## S-adenosylmethionine synthase (APZ42_018609) in Daphnia magna [A0A0P5EID0]

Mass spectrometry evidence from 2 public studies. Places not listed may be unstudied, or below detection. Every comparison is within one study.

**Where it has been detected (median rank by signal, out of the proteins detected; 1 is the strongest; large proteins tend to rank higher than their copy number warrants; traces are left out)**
- gut — rank 600 of 5000 (1 study)
- whole body — rank 570 of 4400 (1 study)
- whole organism — rank 450 of 2300 (1 study)